**Polysome-associated proteins in young gcn-1 mutant versus wild-type Caenorhabditis elegans**

Polysome fractions were prepared from young adult C. elegans carrying a loss-of-function mutation in gcn-1 and from wild-type worms of the same age, and their proteins were compared by label-free mass spectrometry. GCN-1 is the worm homologue of GCN1, which binds ribosomes that have collided. It is proposed to slow translation at nonoptimal codons and to start decay of problem mRNAs, such as those read through into the 3′UTR.

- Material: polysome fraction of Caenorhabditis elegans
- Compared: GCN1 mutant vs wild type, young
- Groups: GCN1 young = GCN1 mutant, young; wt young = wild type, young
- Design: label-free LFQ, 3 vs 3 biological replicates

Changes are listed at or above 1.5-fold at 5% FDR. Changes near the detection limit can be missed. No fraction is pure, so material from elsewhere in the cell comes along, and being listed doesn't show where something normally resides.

Of 2771 proteins tested, 68 were higher and 42 lower in “GCN1 young” than in “wt young”.

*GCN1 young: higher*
{"Gene name": "stim-1", "Accession": "G5EF60", "Protein name": "Stromal interaction molecule 1", "Fold": "4.4x"}
{"Gene name": "srr-4", "Accession": "O44618", "Protein name": "Serpentine Receptor, class R", "Fold": "4x"}
{"Gene name": "fld-1", "Accession": "G5EF48", "Protein name": "TLC domain-containing protein fld-1", "Fold": "2.7x"}
{"Gene name": "emb-9", "Accession": "P17139", "Protein name": "Collagen alpha-1(IV) chain", "Fold": "2.6x"}
{"Gene name": "CELE_Y43F8C.5", "Accession": "Q9XWP2", "Protein name": "SCP domain-containing protein", "Fold": "2.5x"}
{"Gene name": "CELE_F36H12.4", "Accession": "O76717", "Protein name": "Uncharacterized protein", "Fold": "2.5x"}
{"Gene name": "CELE_T27E7.1", "Accession": "O45855", "Protein name": "Secreted protein", "Fold": "2.4x"}
{"Gene name": "cox-6b", "Accession": "Q9BL34", "Protein name": "Cytochrome oxidase c subunit VIb", "Fold": "2.4x"}
{"Gene name": "CELE_ZK546.4", "Accession": "Q23522", "Protein name": "Energy transducer TonB", "Fold": "2.3x"}
{"Gene name": "ergi-3", "Accession": "Q93878", "Protein name": "Endoplasmic reticulum-Golgi intermediate compartment protein 3", "Fold": "2.2x"}
{"Gene name": "ule-4", "Accession": "O62053", "Protein name": "UPF0375 protein ule-4", "Fold": "2.2x"}
{"Gene name": "mig-6", "Accession": "O76840", "Protein name": "Papilin", "Fold": "2.2x"}
{"Gene name": "cox-6c", "Accession": "O76367", "Protein name": "Mitochondrial cytochrome c oxidase subunit VIc/VIIs domain-containing protein", "Fold": "2.1x"}
{"Gene name": "CELE_T10E9.4", "Accession": "O01600", "Protein name": "Domain of unknown function DX domain-containing protein", "Fold": "2.1x"}
{"Gene name": "C16C10.4", "Accession": "Q09250", "Protein name": "Probable histone deacetylase complex subunit SAP18", "Fold": "2.1x"}
{"Gene name": "CELE_F47B3.5", "Accession": "O01554", "Protein name": "Uncharacterized protein", "Fold": "2x"}
{"Gene name": "ost-1", "Accession": "P34714", "Protein name": "SPARC", "Fold": "2x"}
{"Gene name": "ben-1", "Accession": "Q18817", "Protein name": "Tubulin beta chain", "Fold": "2x"}
{"Gene name": "cox-5b", "Accession": "P90849", "Protein name": "COX5B-domain-containing protein", "Fold": "1.9x"}
{"Gene name": "ncx-1", "Accession": "Q1RPT9", "Protein name": "Calx-beta domain-containing protein", "Fold": "1.9x"}
{"Gene name": "CELE_M05D6.5", "Accession": "B7WN91", "Protein name": "HIG1 domain-containing protein", "Fold": "1.9x"}
{"Gene name": "nuaf-3", "Accession": "Q93931", "Protein name": "NADH dehydrogenase [ubiquinone] 1 alpha subcomplex assembly factor 3", "Fold": "1.9x"}
{"Gene name": "C05C12.5", "Accession": "Q17648", "Protein name": "Phosphoprotein", "Fold": "1.9x"}
{"Gene name": "CELE_Y42H9AR.1", "Accession": "Q9N3Y1", "Protein name": "PDZ GRASP-type domain-containing protein", "Fold": "1.9x"}
{"Gene name": "Y45G12B.3", "Accession": "Q9N4Z0", "Protein name": "L-2-hydroxyglutarate dehydrogenase, mitochondrial", "Fold": "1.9x"}
{"Gene name": "wrk-1", "Accession": "H2KZN9", "Protein name": "Ig-like domain-containing protein", "Fold": "1.8x"}
{"Gene name": "cpz-2", "Accession": "P92005", "Protein name": "cathepsin X", "Fold": "1.8x"}
{"Gene name": "clec-79", "Accession": "Q20528", "Protein name": "C-type lectin domain-containing protein", "Fold": "1.8x"}
{"Gene name": "mpc-1", "Accession": "Q21828", "Protein name": "Probable mitochondrial pyruvate carrier 1", "Fold": "1.8x"}
{"Gene name": "dhs-9", "Accession": "Q9N538", "Protein name": "Dehydrogenase/reductase SDR family member 1", "Fold": "1.8x"}
{"Gene name": "let-2", "Accession": "P17140", "Protein name": "Collagen alpha-2(IV) chain", "Fold": "1.8x"}
{"Gene name": "mct-3", "Accession": "Q93896", "Protein name": "Major facilitator superfamily (MFS) profile domain-containing protein", "Fold": "1.8x"}
{"Gene name": "CELE_F45D11.15", "Accession": "G5EFS5", "Protein name": "B30.2/SPRY domain-containing protein", "Fold": "1.8x"}
{"Gene name": "ttr-18", "Accession": "Q17473", "Protein name": "Transthyretin-like family protein", "Fold": "1.8x"}
{"Gene name": "Y54F10AM.8", "Accession": "Q9BL07", "Protein name": "Putative phospholipase B-like 3", "Fold": "1.8x"}
{"Gene name": "CELE_Y43F8A.2", "Accession": "Q9U2G6", "Protein name": "Lipoprotein", "Fold": "1.8x"}
{"Gene name": "mrpl-41", "Accession": "P90993", "Protein name": "Large ribosomal subunit protein mL41", "Fold": "1.7x"}
{"Gene name": "CELE_M70.3", "Accession": "H2KZ85", "Protein name": "Domain of unknown function WSN domain-containing protein", "Fold": "1.7x"}
{"Gene name": "pnn-1", "Accession": "Q95ZQ5", "Protein name": "Pinin/SDK/MemA protein domain-containing protein", "Fold": "1.7x"}
{"Gene name": "F09B12.3", "Accession": "O62146", "Protein name": "Putative phospholipase B-like 2", "Fold": "1.7x"}
{"Gene name": "fln-2", "Accession": "A0A4V0IK09", "Protein name": "Calponin-homology (CH) domain-containing protein", "Fold": "1.7x"}
{"Gene name": "CELE_Y54F10AR.1", "Accession": "Q965T2", "Protein name": "Phosphatidylinositol transfer protein N-terminal domain-containing protein", "Fold": "1.7x"}
{"Gene name": "CELE_Y57G11A.2", "Accession": "G5EBG1", "Protein name": "Vitelline membrane outer layer protein 1", "Fold": "1.7x"}
{"Gene name": "kdp-1", "Accession": "Q95PZ1", "Protein name": "KASH (Klarsicht/ANC-1/Syne Homology) Domain Protein", "Fold": "1.7x"}
{"Gene name": "cpz-1", "Accession": "G5EGP8", "Protein name": "Cathepsin Z-1", "Fold": "1.7x"}
{"Gene name": "haf-9", "Accession": "O44897", "Protein name": "ABC-type antigen peptide transporter", "Fold": "1.7x"}
{"Gene name": "CELE_F21H7.5", "Accession": "O45386", "Protein name": "Major sperm protein", "Fold": "1.7x"}
{"Gene name": "C15H9.9", "Accession": "Q18032", "Protein name": "Protein sleepless", "Fold": "1.7x"}
{"Gene name": "lam-2", "Accession": "Q18823", "Protein name": "Laminin-like protein lam-2", "Fold": "1.7x"}
{"Gene name": "C35B1.5", "Accession": "O45060", "Protein name": "Thioredoxin domain-containing protein", "Fold": "1.6x"}
{"Gene name": "CELE_T02H6.11", "Accession": "Q9N5E4", "Protein name": "Cytochrome b-c1 complex subunit 7", "Fold": "1.6x"}
{"Gene name": "CELE_R53.5", "Accession": "Q22020", "Protein name": "Peroxiredoxin-like 2A", "Fold": "1.6x"}
{"Gene name": "pezo-1", "Accession": "A0A061ACU2", "Protein name": "Piezo-type mechanosensitive ion channel component 1", "Fold": "1.6x"}
{"Gene name": "CELE_Y47G6A.15", "Accession": "Q65XX4", "Protein name": "DUF148 domain-containing protein", "Fold": "1.6x"}
{"Gene name": "C14B9.2", "Accession": "P34329", "Protein name": "Probable protein disulfide-isomerase A4", "Fold": "1.6x"}
{"Gene name": "ZK550.6", "Accession": "O62515", "Protein name": "Probable phytanoyl-CoA dioxygenase", "Fold": "1.6x"}
{"Gene name": "rho-1", "Accession": "Q22038", "Protein name": "Ras-like GTP-binding protein rhoA", "Fold": "1.6x"}
{"Gene name": "lec-3", "Accession": "Q09581", "Protein name": "32 kDa beta-galactoside-binding lectin lec-3", "Fold": "1.6x"}
{"Gene name": "unc-70", "Accession": "G5EG85", "Protein name": "Spectrin beta chain", "Fold": "1.5x"}

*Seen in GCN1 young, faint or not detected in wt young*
{"Symbol": "col-139", "Accession": "Q20282", "Description": "Nematode cuticle collagen N-terminal domain-containing protein", "Replicates detected": "3/3"}
{"Symbol": "aqp-2", "Accession": "Q7JMQ6", "Description": "Aquaporin-9", "Replicates detected": "3/3"}
{"Symbol": "C25H3.7", "Accession": "Q8MQC1", "Description": "GST_C_6 domain-containing protein", "Replicates detected": "3/3"}
{"Symbol": "col-81", "Accession": "Q20135", "Description": "Nematode cuticle collagen N-terminal domain-containing protein", "Replicates detected": "3/3"}
{"Symbol": "CELE_D1086.17", "Accession": "A4UVL1", "Description": "TransThyretin-Related family domain", "Replicates detected": "3/3"}
{"Symbol": "ttr-34", "Accession": "A3FPK9", "Description": "TransThyretin-Related family domain", "Replicates detected": "3/3"}
{"Symbol": "col-181", "Accession": "Q2XN04", "Description": "Nematode cuticle collagen N-terminal domain-containing protein", "Replicates detected": "3/3"}
{"Symbol": "C35E7.9", "Accession": "O61765", "Description": "Major sperm protein", "Replicates detected": "3/3"}
{"Symbol": "sph-1", "Accession": "O44511", "Description": "MARVEL domain-containing protein", "Replicates detected": "3/3"}

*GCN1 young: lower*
{"Gene": "his-74", "Accession": "Q27532", "Protein": "Histone H3.3-like type 2", "Fold": "4.1x"}
{"Gene": "CELE_Y94H6A.10", "Accession": "Q75MI6", "Protein": "Ulp1 protease family, C-terminal catalytic domain containing protein", "Fold": "3.4x"}
{"Gene": "C30G12.2", "Accession": "Q09486", "Protein": "DeHydrogenases, Short chain", "Fold": "2.7x"}
{"Gene": "eps-8", "Accession": "O18250", "Protein": "SH3 domain-containing protein", "Fold": "2.7x"}
{"Gene": "pcp-3", "Accession": "O02252", "Protein": "Peptidase S28", "Fold": "2.7x"}
{"Gene": "yif-1", "Accession": "Q20913", "Protein": "Protein YIF1", "Fold": "2.6x"}
{"Gene": "his-3", "Accession": "P09588", "Protein": "Histone H2A", "Fold": "2.6x"}
{"Gene": "vrk-1", "Accession": "Q19848", "Protein": "Serine/threonine-protein kinase VRK1", "Fold": "2.5x"}
{"Gene": "noah-1", "Accession": "H2KZ73", "Protein": "NOmpA Homolog (Drosophila nompA: no mechanoreceptor potential A)", "Fold": "2.5x"}
{"Gene": "vit-4", "Accession": "P18947", "Protein": "Vitellogenin-4", "Fold": "2.5x"}
{"Gene": "vit-3", "Accession": "Q9N4J2", "Protein": "Vitellogenin-3", "Fold": "2.4x"}
{"Gene": "hpo-6", "Accession": "Q95Y17", "Protein": "CUB_2 domain-containing protein", "Fold": "2.3x"}
{"Gene": "ZC434.4", "Accession": "Q23314", "Protein": "Ribosomal RNA-processing protein 7 homolog", "Fold": "2.3x"}
{"Gene": "K12H4.3", "Accession": "P34524", "Protein": "Ribosome biogenesis protein BRX1 homolog", "Fold": "2.2x"}
{"Gene": "CELE_F49E2.2", "Accession": "Q20621", "Protein": "SH3 domain-containing protein", "Fold": "2.2x"}
{"Gene": "CELE_F53E10.1", "Accession": "P91321", "Protein": "MOSC domain-containing protein", "Fold": "2.1x"}
{"Gene": "C18B2.5", "Accession": "Q18076", "Protein": "G domain-containing protein", "Fold": "2.1x"}
{"Gene": "pud-3", "Accession": "G5EEV5", "Protein": "5C820", "Fold": "2.1x"}
{"Gene": "pmp-5", "Accession": "H2L034", "Protein": "ABC transporter domain-containing protein", "Fold": "2x"}
{"Gene": "pqn-27", "Accession": "H2L2J6", "Protein": "MIF4G domain-containing protein", "Fold": "2x"}
{"Gene": "msh-6", "Accession": "Q9N3T8", "Protein": "DNA mismatch repair protein", "Fold": "2x"}
{"Gene": "his-48/his-41", "Accession": "Q27876", "Protein": "Probable histone H2B 4", "Fold": "2x"}
{"Gene": "CELE_F54E2.1", "Accession": "Q9TXK1", "Protein": "CUB_2 domain-containing protein", "Fold": "2x"}
{"Gene": "asns-2", "Accession": "Q21463", "Protein": "Asparagine synthetase [glutamine-hydrolyzing]", "Fold": "1.9x"}
{"Gene": "vit-1", "Accession": "P55155", "Protein": "Vitellogenin-1", "Fold": "1.9x"}
{"Gene": "pho-1", "Accession": "Q19076", "Protein": "Intestinal acid phosphatase", "Fold": "1.8x"}
{"Gene": "asp-5", "Accession": "O01532", "Protein": "Peptidase A1 domain-containing protein", "Fold": "1.8x"}
{"Gene": "hpo-34", "Accession": "E3W743", "Protein": "ZM domain-containing protein", "Fold": "1.8x"}
{"Gene": "nep-17", "Accession": "O45569", "Protein": "Peptidase_M13_N domain-containing protein", "Fold": "1.8x"}
{"Gene": "tag-18", "Accession": "Q22508", "Protein": "Uncharacterized protein", "Fold": "1.8x"}
{"Gene": "wago-4", "Accession": "O62275", "Protein": "Argonaute protein wago-4", "Fold": "1.7x"}
{"Gene": "mcm-2", "Accession": "Q9XXI9", "Protein": "DNA helicase", "Fold": "1.7x"}
{"Gene": "tag-10", "Accession": "A0A131MBC3", "Protein": "DPPIV_N domain-containing protein", "Fold": "1.7x"}
{"Gene": "act-5", "Accession": "O45815", "Protein": "Actin", "Fold": "1.7x"}
{"Gene": "ule-3", "Accession": "Q18947", "Protein": "Uterine Lumin Expressed/locailized", "Fold": "1.7x"}
{"Gene": "dkc-1", "Accession": "O17919", "Protein": "Putative H/ACA ribonucleoprotein complex subunit 4", "Fold": "1.7x"}
{"Gene": "rnr-1", "Accession": "Q03604", "Protein": "Ribonucleoside-diphosphate reductase large subunit", "Fold": "1.6x"}
{"Gene": "vit-5", "Accession": "P06125", "Protein": "Vitellogenin-5", "Fold": "1.6x"}
{"Gene": "unc-15", "Accession": "P10567", "Protein": "Paramyosin", "Fold": "1.6x"}
{"Gene": "top-2", "Accession": "Q23670", "Protein": "DNA topoisomerase 2 top-2", "Fold": "1.6x"}
{"Gene": "gpd-1/gpd-4", "Accession": "P04970", "Protein": "Glyceraldehyde-3-phosphate dehydrogenase 1", "Fold": "1.6x"}
{"Gene": "ctsa-2", "Accession": "Q94269", "Protein": "Carboxypeptidase", "Fold": "1.5x"}

Proteins that rise include secreted and membrane proteins, such as type IV collagen (emb-9), papilin, SPARC, STIM-1 and several cuticle collagens. Vitellogenins and several histones fall, while a major sperm protein is detected only in the mutant. That pattern may partly reflect a small difference in reproductive or developmental timing between the strains, not only altered translation.